Proteome of untreated human PC-3 prostate cancer cells (rows 1–432 of 5187)

PC-3 is an androgen-receptor-negative human prostate cancer line derived from a bone metastasis. Whole-cell proteins were digested with trypsin and measured by label-free LC-MS. These cells are the untreated reference for a PC-3 subline adapted to long-term zinc exposure.

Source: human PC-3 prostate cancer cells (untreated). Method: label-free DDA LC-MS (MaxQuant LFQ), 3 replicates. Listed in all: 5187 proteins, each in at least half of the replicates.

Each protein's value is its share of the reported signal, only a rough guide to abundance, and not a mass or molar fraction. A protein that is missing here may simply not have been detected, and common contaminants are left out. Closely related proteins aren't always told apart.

• ACTG1 – Actin, cytoplasmic 2 — 33000 ppm
• PLEC – Plectin — 20000 ppm
• VIM – Vimentin — 15000 ppm
• ANXA2/ANXA2P2 – Annexin A2 — 14000 ppm
• H4C1 – Histone H4 — 14000 ppm
• EEF1A1/EEF1A1P5 – Elongation factor 1-alpha 1 — 12000 ppm
• PKM – Pyruvate kinase PKM — 12000 ppm
• AHNAK – Neuroblast differentiation-associated protein AHNAK — 12000 ppm
• ENO1 – Alpha-enolase — 11000 ppm
• FLNB – Filamin-B — 11000 ppm
• GAPDH – Glyceraldehyde-3-phosphate dehydrogenase — 10000 ppm
• TUBA1B – Tubulin alpha-1B chain — 10000 ppm
• FLNA – Filamin-A — 9600 ppm
• HSP90AA1 – Heat shock protein HSP 90-alpha — 9400 ppm
• H2BC14/H2BC15/H2BC9/… – Histone H2B type 1-M — 9300 ppm
• LDHA – L-lactate dehydrogenase A chain — 8700 ppm
• TUBB4B – Tubulin beta-4B chain — 8500 ppm
• H3C15/H3-4/H3-3A/… – Histone H3.2 — 8000 ppm
• ACTN1 – Alpha-actinin-1 — 7600 ppm
• H2AC14/H2AC12/H2AC18/… – Histone H2A type 1-J — 7600 ppm
• PGK1 – Phosphoglycerate kinase 1 — 6700 ppm
• HSPD1 – 60 kDa heat shock protein, mitochondrial — 6200 ppm
• VCL – Vinculin — 6000 ppm
• HSPA8 – Heat shock cognate 71 kDa protein — 5600 ppm
• LMNA – Prelamin-A/C — 5600 ppm
• MYH9 – Myosin-9 — 5600 ppm
• NME2 – Nucleoside diphosphate kinase B — 5200 ppm
• KRT7 – Keratin, type II cytoskeletal 7 — 5200 ppm
• HSPA5 – Endoplasmic reticulum chaperone BiP — 4900 ppm
• HSP90B1 – Endoplasmin — 4900 ppm
• PDIA3 – Protein disulfide-isomerase A3 — 4800 ppm
• YWHAZ – 14-3-3 protein zeta/delta — 4600 ppm
• PRDX1 – Peroxiredoxin-1 — 4400 ppm
• PRDX6 – Peroxiredoxin-6 — 4300 ppm
• NPM1 – Nucleophosmin — 4300 ppm
• CLTC – Clathrin heavy chain 1 — 4200 ppm
• KRT19 – Keratin, type I cytoskeletal 19 — 4200 ppm
• HSP90AB1 – Heat shock protein HSP 90-beta — 4200 ppm
• EEF2 – Elongation factor 2 — 4100 ppm
• P4HB – Protein disulfide-isomerase — 3900 ppm
• RPS27A/UBA52/UBB/… – Ubiquitin-ribosomal protein eS31 fusion protein — 3800 ppm
• MSN – Moesin — 3700 ppm
• H1-2 – Histone H1.2 — 3700 ppm
• DYNC1H1 – Cytoplasmic dynein 1 heavy chain 1 — 3700 ppm
• TUBB – Tubulin beta chain — 3700 ppm
• ALDOA – Fructose-bisphosphate aldolase A — 3600 ppm
• PPIA – Peptidyl-prolyl cis-trans isomerase A — 3300 ppm
• ATP5F1B – ATP synthase F(1) complex subunit beta, mitochondrial — 3300 ppm
• NCL – Nucleolin — 3300 ppm
• GANAB – Neutral alpha-glucosidase AB — 3100 ppm
• KRT8 – Keratin, type II cytoskeletal 8 — 3000 ppm
• EIF4A1 – Eukaryotic initiation factor 4A-I — 3000 ppm
• ANXA5 – Annexin A5 — 3000 ppm
• CALR – Calreticulin — 2900 ppm
• ATP5F1A – ATP synthase F(1) complex subunit alpha, mitochondrial — 2800 ppm
• KRT18 – Keratin, type I cytoskeletal 18 — 2800 ppm
• SLC25A6 – ADP/ATP translocase 3 — 2700 ppm
• ACTN4 – Alpha-actinin-4 — 2700 ppm
• HNRNPA2B1 – Heterogeneous nuclear ribonucleoproteins A2/B1 — 2700 ppm
• CFL1 – Cofilin-1 — 2600 ppm
• EEF1G – Elongation factor 1-gamma — 2600 ppm
• CSE1L – Exportin-2 — 2600 ppm
• TAGLN2 – Transgelin-2 — 2600 ppm
• SPTAN1 – Spectrin alpha chain, non-erythrocytic 1 — 2600 ppm
• TPI1 – Triosephosphate isomerase — 2400 ppm
• UBA1 – Ubiquitin-like modifier-activating enzyme 1 — 2400 ppm
• HSPA9 – Stress-70 protein, mitochondrial — 2400 ppm
• PFN1 – Profilin-1 — 2400 ppm
• HNRNPU – Heterogeneous nuclear ribonucleoprotein U — 2400 ppm
• FLNC – Filamin-C — 2300 ppm
• S100A6 – Protein S100-A6 — 2300 ppm
• ALDH1A3 – Retinaldehyde dehydrogenase 3 — 2300 ppm
• HNRNPK – Heterogeneous nuclear ribonucleoprotein K — 2300 ppm
• YWHAE – 14-3-3 protein epsilon — 2200 ppm
• ACTC1/ACTA1 – Actin, alpha cardiac muscle 1 — 2200 ppm
• RPL7 – Large ribosomal subunit protein uL30 — 2100 ppm
• PYGB – Glycogen phosphorylase, brain form — 2100 ppm
• TGM2 – Protein-glutamine gamma-glutamyltransferase 2 — 2000 ppm
• TKT – Transketolase — 2000 ppm
• PARP1 – Poly [ADP-ribose] polymerase 1 — 2000 ppm
• LDHB – L-lactate dehydrogenase B chain — 2000 ppm
• PDIA4 – Protein disulfide-isomerase A4 — 2000 ppm
• NPEPPS – Puromycin-sensitive aminopeptidase — 2000 ppm
• RAN – GTP-binding nuclear protein Ran — 2000 ppm
• VDAC2 – Non-selective voltage-gated ion channel VDAC2 — 1900 ppm
• GOT2 – Aspartate aminotransferase, mitochondrial — 1900 ppm
• AHCY – Adenosylhomocysteinase — 1900 ppm
• STIP1 – Stress-induced-phosphoprotein 1 — 1900 ppm
• RPL6 – Large ribosomal subunit protein eL6 — 1900 ppm
• KPNB1 – Importin subunit beta-1 — 1900 ppm
• RPS4X – Small ribosomal subunit protein eS4, X isoform — 1800 ppm
• COQ6 – Ubiquinone biosynthesis monooxygenase COQ6, mitochondrial — 1800 ppm
• FASN – Fatty acid synthase — 1800 ppm
• YBX1 – Y-box-binding protein 1 — 1800 ppm
• PRKDC – DNA-dependent protein kinase catalytic subunit — 1800 ppm
• PGAM1 – Phosphoglycerate mutase 1 — 1700 ppm
• SPTBN1 – Spectrin beta chain, non-erythrocytic 1 — 1700 ppm
• MDH2 – Malate dehydrogenase, mitochondrial — 1700 ppm
• HNRNPC/HNRNPCL1/HNRNPCL2 – Heterogeneous nuclear ribonucleoproteins C1/C2 — 1700 ppm
• MYOF – Myoferlin — 1700 ppm
• HNRNPA1/HNRNPA1L2/HNRNPA1L3 – Heterogeneous nuclear ribonucleoprotein A1 — 1700 ppm
• PPIB – Peptidyl-prolyl cis-trans isomerase B — 1600 ppm
• RPL4 – Large ribosomal subunit protein uL4 — 1600 ppm
• ILF3 – Interleukin enhancer-binding factor 3 — 1600 ppm
• YWHAB – 14-3-3 protein beta/alpha — 1600 ppm
• BLTP3A – Bridge-like lipid transfer protein family member 3A — 1600 ppm, seen in 2 of 3
• HNRNPM – Heterogeneous nuclear ribonucleoprotein M — 1600 ppm
• NME1 – Nucleoside diphosphate kinase A — 1500 ppm
• EEF1D – Elongation factor 1-delta — 1500 ppm
• ANXA1 – Annexin A1 — 1500 ppm
• RPSA – Small ribosomal subunit protein uS2 — 1500 ppm
• MAP4 – Microtubule-associated protein 4 — 1500 ppm
• HMGB1 – High mobility group protein B1 — 1500 ppm
• HSPA1B/HSPA1A – Heat shock 70 kDa protein 1B — 1500 ppm
• XRCC6 – X-ray repair cross-complementing protein 6 — 1500 ppm
• MTHFD1 – C-1-tetrahydrofolate synthase, cytoplasmic — 1400 ppm
• CCT8 – T-complex protein 1 subunit theta — 1400 ppm
• HK1 – Hexokinase-1 — 1400 ppm
• LGALS1 – Galectin-1 — 1400 ppm
• PABPC1 – Polyadenylate-binding protein 1 — 1400 ppm
• RPS3 – Small ribosomal subunit protein uS3 — 1400 ppm
• ANPEP – Aminopeptidase N — 1400 ppm
• HYOU1 – Hypoxia up-regulated protein 1 — 1400 ppm
• VCP – Transitional endoplasmic reticulum ATPase — 1400 ppm
• PDIA6 – Protein disulfide-isomerase A6 — 1400 ppm
• RPS9 – Small ribosomal subunit protein uS4 — 1400 ppm
• HSPE1 – 10 kDa heat shock protein, mitochondrial — 1300 ppm
• EPRS1 – Bifunctional glutamate/proline--tRNA ligase — 1300 ppm
• RPL13 – Large ribosomal subunit protein eL13 — 1300 ppm
• ANXA6 – Annexin A6 — 1300 ppm
• GPI – Glucose-6-phosphate isomerase — 1300 ppm
• TXNRD1 – Thioredoxin reductase 1, cytoplasmic — 1300 ppm
• SHMT2 – Serine hydroxymethyltransferase, mitochondrial — 1300 ppm
• CKAP4 – Cytoskeleton-associated protein 4 — 1300 ppm
• IQGAP1 – Ras GTPase-activating-like protein IQGAP1 — 1200 ppm
• RPL7A – Large ribosomal subunit protein eL8 — 1200 ppm
• HMGA1 – High mobility group protein HMG-I/HMG-Y — 1200 ppm
• CCT2 – T-complex protein 1 subunit beta — 1200 ppm
• AARS1 – Alanine--tRNA ligase, cytoplasmic — 1200 ppm
• PLS3 – Plastin-3 — 1200 ppm
• LRPPRC – Leucine-rich PPR motif-containing protein, mitochondrial — 1200 ppm
• PHB2 – Prohibitin-2 — 1200 ppm
• CCT3 – T-complex protein 1 subunit gamma — 1200 ppm
• TUFM – Elongation factor Tu, mitochondrial — 1200 ppm
• SFPQ – Splicing factor, proline- and glutamine-rich — 1100 ppm
• RPLP0/RPLP0P6 – Large ribosomal subunit protein uL10 — 1100 ppm
• CS – Citrate synthase, mitochondrial — 1100 ppm
• TRIM28 – Transcription intermediary factor 1-beta — 1100 ppm
• G6PD – Glucose-6-phosphate 1-dehydrogenase — 1100 ppm
• PSMD2 – 26S proteasome non-ATPase regulatory subunit 2 — 1100 ppm
• RPS2 – Small ribosomal subunit protein uS5 — 1100 ppm
• SND1 – Staphylococcal nuclease domain-containing protein 1 — 1100 ppm
• RPS18 – Small ribosomal subunit protein uS13 — 1100 ppm
• RPS16 – Small ribosomal subunit protein uS9 — 1100 ppm
• SRP72 – Signal recognition particle subunit SRP72 — 1100 ppm
• GCN1 – Stalled ribosome sensor GCN1 — 1100 ppm
• TLN1 – Talin-1 — 1100 ppm
• RPL3 – Large ribosomal subunit protein uL3 — 1100 ppm
• EIF5A/EIF5AL1 – Eukaryotic translation initiation factor 5A-1 — 1100 ppm
• RPL18 – Large ribosomal subunit protein eL18 — 1000 ppm
• CYCS – Cytochrome c — 1000 ppm
• TPM3 – Tropomyosin alpha-3 chain — 1000 ppm
• PPA1 – Inorganic pyrophosphatase — 1000 ppm
• DHX9 – ATP-dependent RNA helicase A — 1000 ppm
• RAB1B/RAB1C – Ras-related protein Rab-1B — 1000 ppm
• HNRNPA3 – Heterogeneous nuclear ribonucleoprotein A3 — 1000 ppm
• PTBP1 – Polypyrimidine tract-binding protein 1 — 1000 ppm
• RPS3A – Small ribosomal subunit protein eS1 — 990 ppm
• RPN1 – Dolichyl-diphosphooligosaccharide--protein glycosyltransferase subunit 1 — 990 ppm
• RPS13 – Small ribosomal subunit protein uS15 — 980 ppm
• DDX39B – Spliceosome RNA helicase DDX39B — 980 ppm
• TCP1 – T-complex protein 1 subunit alpha — 970 ppm
• ANXA7 – Annexin A7 — 970 ppm
• PAICS – Bifunctional phosphoribosylaminoimidazole carboxylase/phosphoribosylaminoimidazole succinocarboxamide synthetase — 960 ppm
• PDCD6IP – Programmed cell death 6-interacting protein — 950 ppm
• LRRC59 – Leucine-rich repeat-containing protein 59 — 950 ppm
• RPS14 – Small ribosomal subunit protein uS11 — 950 ppm
• FH – Fumarate hydratase, mitochondrial — 940 ppm
• LONP1 – Lon protease homolog, mitochondrial — 940 ppm
• CCT4 – T-complex protein 1 subunit delta — 930 ppm
• COPA – Coatomer subunit alpha — 930 ppm
• FUS – RNA-binding protein FUS — 920 ppm
• HNRNPL – Heterogeneous nuclear ribonucleoprotein L — 910 ppm
• COTL1 – Coactosin-like protein — 900 ppm
• XRCC5 – X-ray repair cross-complementing protein 5 — 900 ppm
• PRDX2 – Peroxiredoxin-2 — 900 ppm
• TALDO1 – Transaldolase — 900 ppm
• IMPDH2 – Inosine-5'-monophosphate dehydrogenase 2 — 900 ppm
• PRKCSH – Glucosidase 2 subunit beta — 900 ppm
• RPL23A – Large ribosomal subunit protein uL23 — 900 ppm
• EEF1A2 – Elongation factor 1-alpha 2 — 890 ppm
• EIF4G1 – Eukaryotic translation initiation factor 4 gamma 1 — 890 ppm
• CCT6A – T-complex protein 1 subunit zeta — 890 ppm
• H3-7 – Histone H3-7 — 890 ppm
• KHSRP – Far upstream element-binding protein 2 — 890 ppm
• TMEM63A – Mechanosensitive cation channel TMEM63A — 870 ppm
• ANXA11 – Annexin A11 — 870 ppm
• RPS8 – Small ribosomal subunit protein eS8 — 870 ppm
• RACK1 – Small ribosomal subunit protein RACK1 — 870 ppm
• GDI2 – Rab GDP dissociation inhibitor beta — 870 ppm
• RPS11 – Small ribosomal subunit protein uS17 — 870 ppm
• HNRNPF – Heterogeneous nuclear ribonucleoprotein F — 860 ppm
• RPL15 – Large ribosomal subunit protein eL15 — 860 ppm
• MDH1 – Malate dehydrogenase, cytoplasmic — 860 ppm
• ILF2 – Interleukin enhancer-binding factor 2 — 840 ppm
• RPL10A – Large ribosomal subunit protein uL1 — 840 ppm
• CCT5 – T-complex protein 1 subunit epsilon — 840 ppm
• EIF2S3/EIF2S3B – Eukaryotic translation initiation factor 2 subunit 3 — 840 ppm
• CSTB – Cystatin-B — 830 ppm
• SLC3A2 – Amino acid transporter heavy chain SLC3A2 — 830 ppm
• IPO5 – Importin-5 — 820 ppm
• DDX21 – Nucleolar RNA helicase 2 — 810 ppm
• RPLP2 – Large ribosomal subunit protein P2 — 810 ppm
• LMNB1 – Lamin-B1 — 810 ppm
• ATIC – Bifunctional purine biosynthesis protein ATIC — 810 ppm
• ITGB1 – Integrin beta-1 — 810 ppm
• PHB1 – Prohibitin 1 — 800 ppm
• TARS1 – Threonine--tRNA ligase 1, cytoplasmic — 800 ppm
• GSTP1 – Glutathione S-transferase P — 800 ppm
• CANX – Calnexin — 800 ppm
• ACO2 – Aconitate hydratase, mitochondrial — 790 ppm
• RPL5 – Large ribosomal subunit protein uL18 — 790 ppm
• HADHA – Trifunctional enzyme subunit alpha, mitochondrial — 790 ppm
• PHGDH – D-3-phosphoglycerate dehydrogenase — 790 ppm
• PCBP2 – Poly(rC)-binding protein 2 — 790 ppm
• FSCN1 – Fascin — 780 ppm
• RPL35 – Large ribosomal subunit protein uL29 — 780 ppm
• RPL27 – Large ribosomal subunit protein eL27 — 780 ppm
• CCT7 – T-complex protein 1 subunit eta — 770 ppm
• CLIC1 – Chloride intracellular channel protein 1 — 770 ppm
• PSME1 – Proteasome activator complex subunit 1 — 770 ppm
• EIF2S1 – Eukaryotic translation initiation factor 2 subunit 1 — 770 ppm
• HSPA4 – Heat shock 70 kDa protein 4 — 760 ppm
• ZNF185 – Zinc finger protein 185 — 760 ppm
• H2BC21/H2BC3/H2BC17/… – Histone H2B type 2-E — 760 ppm
• SLC25A5 – ADP/ATP translocase 2 — 750 ppm
• H1-0 – Histone H1.0 — 750 ppm
• AKAP12 – A-kinase anchor protein 12 — 750 ppm
• ANXA3 – Annexin A3 — 750 ppm
• GARS1 – Glycine--tRNA ligase — 740 ppm
• SLC25A3 – Solute carrier family 25 member 3 — 740 ppm
• SYNCRIP – Heterogeneous nuclear ribonucleoprotein Q — 740 ppm
• COPB1 – Coatomer subunit beta — 740 ppm
• VARS1 – Valine--tRNA ligase — 720 ppm
• HSPA6/HSPA7 – Heat shock 70 kDa protein 6 — 720 ppm
• CALM3/CALM2/CALM1 – Calmodulin-3 — 720 ppm
• PPP2R1A – Serine/threonine-protein phosphatase 2A 65 kDa regulatory subunit A alpha isoform — 720 ppm
• RPL8 – Large ribosomal subunit protein uL2 — 720 ppm
• HNRNPD – Heterogeneous nuclear ribonucleoprotein D0 — 710 ppm
• LARS1 – Leucine--tRNA ligase, cytoplasmic — 710 ppm
• RPS19 – Small ribosomal subunit protein eS19 — 700 ppm
• RPL31 – Large ribosomal subunit protein eL31 — 700 ppm
• DDX17 – Probable ATP-dependent RNA helicase DDX17 — 700 ppm
• VDAC1 – Non-selective voltage-gated ion channel VDAC1 — 700 ppm
• PRPF8 – Pre-mRNA-processing-splicing factor 8 — 700 ppm
• KTN1 – Kinectin — 690 ppm
• RPS20 – Small ribosomal subunit protein uS10 — 690 ppm
• MARCKS – Myristoylated alanine-rich C-kinase substrate — 690 ppm
• XPO1 – Exportin-1 — 690 ppm
• EIF3A – Eukaryotic translation initiation factor 3 subunit A — 690 ppm
• RPS25 – Small ribosomal subunit protein eS25 — 690 ppm
• PSMA7 – Proteasome subunit alpha type-7 — 690 ppm
• ACAT1 – Acetyl-CoA acetyltransferase, mitochondrial — 680 ppm
• PRDX5 – Peroxiredoxin-5, mitochondrial — 670 ppm
• NUMA1 – Nuclear mitotic apparatus protein 1 — 670 ppm
• EHD1 – EH domain-containing protein 1 — 670 ppm
• PLIN3 – Perilipin-3 — 670 ppm
• SNRNP200 – U5 small nuclear ribonucleoprotein 200 kDa helicase — 670 ppm
• NES – Nestin — 660 ppm
• IARS1 – Isoleucine--tRNA ligase, cytoplasmic — 660 ppm
• TFRC – Transferrin receptor protein 1 — 660 ppm
• MYL6 – Myosin light polypeptide 6 — 660 ppm
• RPN2 – Dolichyl-diphosphooligosaccharide--protein glycosyltransferase subunit 2 — 660 ppm
• AP2B1 – AP-2 complex subunit beta — 650 ppm
• CAP1 – Adenylyl cyclase-associated protein 1 — 650 ppm
• LMO7 – LIM domain only protein 7 — 650 ppm
• WDR1 – WD repeat-containing protein 1 — 640 ppm
• TPM4 – Tropomyosin alpha-4 chain — 640 ppm
• DDB1 – DNA damage-binding protein 1 — 640 ppm
• YARS1 – Tyrosine--tRNA ligase, cytoplasmic — 640 ppm
• RPS7 – Small ribosomal subunit protein eS7 — 640 ppm
• SSB – Lupus La protein — 630 ppm
• SET – Protein SET — 620 ppm
• RPL26L1 – Ribosomal protein uL24-like — 620 ppm
• CAND1 – Cullin-associated NEDD8-dissociated protein 1 — 620 ppm
• CAD – Multifunctional protein CAD — 620 ppm
• KARS1 – Lysine--tRNA ligase — 620 ppm
• RBMX – RNA-binding motif protein, X chromosome — 620 ppm
• GART – Trifunctional purine biosynthetic protein adenosine-3 — 610 ppm
• TRIM4 – E3 ubiquitin-protein ligase TRIM4 — 610 ppm
• NUDC – Nuclear migration protein nudC — 610 ppm
• HADHB – Trifunctional enzyme subunit beta, mitochondrial — 600 ppm
• YWHAQ – 14-3-3 protein theta — 600 ppm
• PGM1 – Phosphoglucomutase-1 — 600 ppm
• RPL13A – Large ribosomal subunit protein uL13 — 590 ppm
• MATR3 – Matrin-3 — 590 ppm
• SEC24C – Protein transport protein Sec24C — 580 ppm
• PARK7 – Parkinson disease protein 7 — 580 ppm
• RPS15A – Small ribosomal subunit protein uS8 — 580 ppm
• PYGL – Glycogen phosphorylase, liver form — 580 ppm
• TOMM70 – Mitochondrial import receptor subunit TOM70 — 580 ppm
• RPL11 – Large ribosomal subunit protein uL5 — 580 ppm
• SPAG9 – C-Jun-amino-terminal kinase-interacting protein 4 — 580 ppm
• NSF – Vesicle-fusing ATPase — 580 ppm
• IARS2 – Isoleucine--tRNA ligase, mitochondrial — 570 ppm
• HNRNPR – Heterogeneous nuclear ribonucleoprotein R — 570 ppm
• BCAP31 – B-cell receptor-associated protein 31 — 570 ppm
• BASP1 – Brain acid soluble protein 1 — 570 ppm
• RPL17 – Large ribosomal subunit protein uL22 — 570 ppm
• FKBP1A – Peptidyl-prolyl cis-trans isomerase FKBP1A — 560 ppm
• HSPH1 – Heat shock protein 105 kDa — 560 ppm
• DARS1 – Aspartate--tRNA ligase, cytoplasmic — 560 ppm
• ATP1A1 – Sodium/potassium-transporting ATPase subunit alpha-1 — 560 ppm
• SEPTIN9 – Septin-9 — 560 ppm
• RPS6 – Small ribosomal subunit protein eS6 — 560 ppm
• ACOT7 – Cytosolic acyl coenzyme A thioester hydrolase — 560 ppm
• RPL30 – Large ribosomal subunit protein eL30 — 560 ppm
• SF3B1 – Splicing factor 3B subunit 1 — 560 ppm
• LMAN1 – Protein ERGIC-53 — 560 ppm
• RPL22 – Large ribosomal subunit protein eL22 — 560 ppm
• PEBP1 – Phosphatidylethanolamine-binding protein 1 — 550 ppm
• RPS10/RPS10P5 – Small ribosomal subunit protein eS10 — 550 ppm
• SERBP1 – SERPINE1 mRNA-binding protein 1 — 550 ppm
• RTN4 – Reticulon-4 — 550 ppm
• HNRNPH1 – Heterogeneous nuclear ribonucleoprotein H — 550 ppm
• TPD52L2 – Tumor protein D54 — 550 ppm
• NAP1L1 – Nucleosome assembly protein 1-like 1 — 550 ppm
• NONO – Non-POU domain-containing octamer-binding protein — 550 ppm
• ACADVL – Very long-chain specific acyl-CoA dehydrogenase, mitochondrial — 550 ppm
• NAMPT – Nicotinamide phosphoribosyltransferase — 550 ppm
• SERPINH1 – Serpin H1 — 540 ppm
• ITGB4 – Integrin beta-4 — 540 ppm
• COPB2 – Coatomer subunit beta' — 540 ppm
• ADK – Adenosine kinase — 540 ppm
• NARS1 – Asparagine--tRNA ligase, cytoplasmic — 540 ppm
• PA2G4 – Proliferation-associated protein 2G4 — 540 ppm
• RPL14 – Large ribosomal subunit protein eL14 — 530 ppm
• RPL24 – Large ribosomal subunit protein eL24 — 530 ppm
• H2AZ2/H2AZ1 – Histone H2A.V — 530 ppm
• NQO1 – NAD(P)H dehydrogenase [quinone] 1 — 530 ppm
• PSAT1 – Phosphoserine aminotransferase — 530 ppm
• PCBP1 – Poly(rC)-binding protein 1 — 530 ppm
• ARPC2 – Actin-related protein 2/3 complex subunit 2 — 520 ppm
• FAM98B – Protein FAM98B — 520 ppm
• DDX1 – ATP-dependent RNA helicase DDX1 — 520 ppm
• HDLBP – Vigilin — 510 ppm
• QARS1 – Glutamine--tRNA ligase — 510 ppm
• EPHA2 – Ephrin type-A receptor 2 — 510 ppm
• RPL36 – Large ribosomal subunit protein eL36 — 510 ppm
• RPL12 – Large ribosomal subunit protein uL11 — 510 ppm
• PGD – 6-phosphogluconate dehydrogenase, decarboxylating — 500 ppm
• ACLY – ATP-citrate synthase — 500 ppm
• SERPINB5 – Serpin B5 — 500 ppm
• DDX3X – ATP-dependent RNA helicase DDX3X — 500 ppm
• EZR – Ezrin — 500 ppm
• MAPRE1 – Microtubule-associated protein RP/EB family member 1 — 500 ppm
• ARCN1 – Coatomer subunit delta — 500 ppm
• EIF3B – Eukaryotic translation initiation factor 3 subunit B — 500 ppm
• PSMD11 – 26S proteasome non-ATPase regulatory subunit 11 — 490 ppm
• RPL10 – Large ribosomal subunit protein uL16 — 490 ppm
• ZYX – Zyxin — 490 ppm
• PSMC1 – 26S proteasome regulatory subunit 4 — 490 ppm
• FKBP4 – Peptidyl-prolyl cis-trans isomerase FKBP4 — 490 ppm
• ALDH7A1 – Alpha-aminoadipic semialdehyde dehydrogenase — 490 ppm
• IMMT – MICOS complex subunit MIC60 — 490 ppm
• RPL9 – Large ribosomal subunit protein uL6 — 480 ppm
• ESYT1 – Extended synaptotagmin-1 — 480 ppm
• CALU – Calumenin — 480 ppm
• EEF1B2 – Elongation factor 1-beta — 470 ppm
• SAR1A – Small COPII coat GTPase SAR1A — 470 ppm
• AP2A1 – AP-2 complex subunit alpha-1 — 470 ppm
• CDC37 – Hsp90 co-chaperone Cdc37 — 470 ppm
• PSMC2 – 26S proteasome regulatory subunit 7 — 470 ppm
• PRMT1 – Protein arginine N-methyltransferase 1 — 460 ppm
• FBL – rRNA 2'-O-methyltransferase fibrillarin — 460 ppm
• RUVBL2 – RuvB-like 2 — 460 ppm
• LMNB2 – Lamin-B2 — 460 ppm
• COPG1 – Coatomer subunit gamma-1 — 460 ppm
• DDOST – Dolichyl-diphosphooligosaccharide--protein glycosyltransferase 48 kDa subunit — 460 ppm
• PSMA1 – Proteasome subunit alpha type-1 — 460 ppm
• NUP205 – Nuclear pore complex protein Nup205 — 460 ppm
• RRBP1 – Ribosome-binding protein 1 — 460 ppm
• RTCB – RNA-splicing ligase RtcB homolog — 460 ppm
• COL6A1 – Collagen alpha-1(VI) chain — 460 ppm
• EIF4A3 – Eukaryotic initiation factor 4A-III — 450 ppm
• ATP2A2 – Sarcoplasmic/endoplasmic reticulum calcium ATPase 2 — 450 ppm
• FKBP3 – Peptidyl-prolyl cis-trans isomerase FKBP3 — 450 ppm
• RAB6A – Ras-related protein Rab-6A — 450 ppm
• PNP – Purine nucleoside phosphorylase — 450 ppm
• IPO7 – Importin-7 — 450 ppm
• ATP5PO – ATP synthase peripheral stalk subunit OSCP, mitochondrial — 450 ppm
• RPL23 – Large ribosomal subunit protein uL14 — 450 ppm
• APEX1 – DNA repair nuclease/redox regulator APEX1 — 440 ppm
• RARS1 – Arginine--tRNA ligase, cytoplasmic — 440 ppm
• OLA1 – Obg-like ATPase 1 — 440 ppm
• RUVBL1 – RuvB-like 1 — 440 ppm
• DECR1 – 2,4-dienoyl-CoA reductase [(3E)-enoyl-CoA-producing], mitochondrial — 440 ppm
• NOP56 – Nucleolar protein 56 — 440 ppm
• SF3B3 – Splicing factor 3B subunit 3 — 440 ppm
• CYB5R3 – NADH-cytochrome b5 reductase 3 — 440 ppm
• HUWE1 – E3 ubiquitin-protein ligase HUWE1 — 440 ppm
• EFTUD2 – 116 kDa U5 small nuclear ribonucleoprotein component — 440 ppm
• USP14 – Ubiquitin carboxyl-terminal hydrolase 14 — 440 ppm
• TRAP1 – Heat shock protein 75 kDa, mitochondrial — 440 ppm
• MYL12A/MYL12B – Myosin regulatory light chain 12A — 430 ppm
• CAPNS1 – Calpain small subunit 1 — 430 ppm
• RPL21 – Large ribosomal subunit protein eL21 — 430 ppm
• MARS1 – Methionine--tRNA ligase, cytoplasmic — 430 ppm
• PRDX3 – Thioredoxin-dependent peroxide reductase, mitochondrial — 430 ppm
• TXNDC5 – Thioredoxin domain-containing protein 5 — 430 ppm
• HNRNPH3 – Heterogeneous nuclear ribonucleoprotein H3 — 430 ppm
• HP1BP3 – Heterochromatin protein 1-binding protein 3 — 430 ppm
• SF3B2 – Splicing factor 3B subunit 2 — 420 ppm
• DLD – Dihydrolipoyl dehydrogenase, mitochondrial — 420 ppm
• DDX5 – Probable ATP-dependent RNA helicase DDX5 — 420 ppm
• CAPN1 – Calpain-1 catalytic subunit — 420 ppm
• CORO1C – Coronin-1C — 420 ppm
• TPD52 – Tumor protein D52 — 420 ppm
• ITGA3 – Integrin alpha-3 — 420 ppm
• ATAD3A – ATPase family AAA domain-containing protein 3A — 420 ppm
• CAPN2 – Calpain-2 catalytic subunit — 410 ppm
• IDH2 – Isocitrate dehydrogenase [NADP], mitochondrial — 410 ppm
• HMGB2 – High mobility group protein B2 — 410 ppm
• HNRNPAB – Heterogeneous nuclear ribonucleoprotein A/B — 410 ppm
• KHDRBS1 – KH domain-containing, RNA-binding, signal transduction-associated protein 1 — 410 ppm
• UPF1 – Regulator of nonsense transcripts 1 — 400 ppm
• APRT – Adenine phosphoribosyltransferase — 400 ppm
• NSFL1C – NSFL1 cofactor p47 — 400 ppm
• CBR1 – Carbonyl reductase [NADPH] 1 — 400 ppm
• G3BP1 – Ras GTPase-activating protein-binding protein 1 — 400 ppm
• GLO1 – Lactoylglutathione lyase — 400 ppm
• PSMD3 – 26S proteasome non-ATPase regulatory subunit 3 — 400 ppm

Besides actin and histones, the top ranks hold plectin, vimentin, annexin A2, AHNAK and filamins. Keratins 7, 8 and 19 are also prominent, giving a mixed epithelial and mesenchymal cytoskeleton typical of this aggressive line.